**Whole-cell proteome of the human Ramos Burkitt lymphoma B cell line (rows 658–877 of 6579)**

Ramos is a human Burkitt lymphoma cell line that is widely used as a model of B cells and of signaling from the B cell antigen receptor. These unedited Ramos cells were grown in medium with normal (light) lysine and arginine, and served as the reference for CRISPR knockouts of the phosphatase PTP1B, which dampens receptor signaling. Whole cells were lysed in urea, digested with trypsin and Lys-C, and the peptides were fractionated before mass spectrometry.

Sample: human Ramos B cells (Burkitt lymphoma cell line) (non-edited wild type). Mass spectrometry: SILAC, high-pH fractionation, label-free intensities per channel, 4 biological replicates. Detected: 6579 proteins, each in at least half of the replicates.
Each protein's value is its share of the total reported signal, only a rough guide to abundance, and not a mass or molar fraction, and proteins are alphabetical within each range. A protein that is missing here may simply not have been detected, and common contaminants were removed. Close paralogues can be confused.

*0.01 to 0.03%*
* ACADVL
* ACIN1
* ACSL4
* ACTR1A
* ADA
* ADH5
* ADSS2
* AGPS
* AIMP1
* AIP
* AKR1A1
* ALDOC
* ALYREF
* ANXA11
* ANXA7
* AP2A1
* ARHGEF2
* ATP1B3
* ATP5IF1
* ATP5MG
* ATP5PF
* ATP6V1B2
* ATXN2L
* B2M
* BCLAF1
* BUB3
* BZW1
* BZW2
* CAPZB
* CARS1
* CBX5
* CCAR1
* CCAR2
* CDC37
* CDC5L
* CDK1
* CHORDC1
* CLIC4
* CLUH
* CNOT1
* COPS2
* COPS4
* COPZ1
* CORO7
* COX4I1
* CPSF6
* CRYZ
* CSTB
* CYC1
* CYFIP2
* DAZAP1
* DCTN2
* DDX19A
* DHX30
* DIAPH1
* DNAJA2
* DNMT1
* DPP3
* DRG1
* DTYMK
* ECPAS
* EDC4
* EEF1E1
* EIF2A
* EIF2S2
* EIF3G
* EIF3J
* EIF6
* ELMO1
* ERAP1
* ERH
* ERO1A
* ESYT1
* FAU
* FCRLA
* FH
* FKBP1A
* FKBP5
* FLNA
* FXR1
* G3BP2
* GALK1
* GEMIN5
* GFM1
* GLRX3
* GLS
* GNAI2
* GNB2
* GRB2
* GSR
* HAT1
* HCFC1
* HDAC1
* HDGF
* HNRNPUL1
* HSP90AB4P
* HSPA6/HSPA7
* IDH3A
* IDI1
* KPNA3
* KTN1
* LMAN1
* LMAN2
* LMNB2
* LRRC47
* LSP1
* MAGOHB
* MAP1B
* MAP2K1
* MDN1
* MRE11
* MRPL12
* MRTO4
* MTAP
* MTCH2
* MTHFD1L
* MTPN
* MTREX
* MYH10
* MYO18A
* NANS
* NAP1L4
* NAPA
* NCAPG
* NDUFA5
* NDUFS1
* NDUFS3
* NHERF1
* NNT
* NOMO2/NOMO3
* NSF
* NUDT21
* NUP155
* NUTF2
* OGDH
* OPA1
* OTUB1
* PABPC4
* PAFAH1B1
* PAPSS1
* PDCD5
* PDHA1
* PDHB
* PDS5A
* PDS5B
* PGLS
* PLEC
* PMPCA
* PMPCB
* POLD1
* PPAT
* PPP5C
* PRKAR2B
* PRPS1
* PSMB6
* PSMB9
* PSMD4
* PUF60
* PYCR2
* PYGB
* RAB10
* RAB14
* RAB5C
* RAB6A
* RAC1
* RAD23B
* RAD50
* RBM8A
* RFC2
* RFC5
* RFTN1
* RHOA
* RRP12
* RSL1D1
* SAFB2
* SARNP
* SART3
* SDHB
* SEC24C
* SEC31A
* SF1
* SFXN1
* SLC1A5
* SLC25A12
* SLC25A3
* SNRPA
* SNRPB2
* SNRPD1
* SNRPF
* SNX2
* SON
* SRSF10
* SRSF6
* SSR4
* STK4
* SUCLA2
* SUPT5H
* SWAP70
* TARDBP
* TCEA1
* TMED10
* TNPO3
* TOMM70
* TOP2B
* TSN
* TXNL1
* U2AF1
* U2SURP
* UBE2I
* UBE2V2
* UBR5
* UBTF
* UCHL3
* UMPS
* USP7
* VPS13C
* VRK1
* XPNPEP1
* XRN2
* YWHAH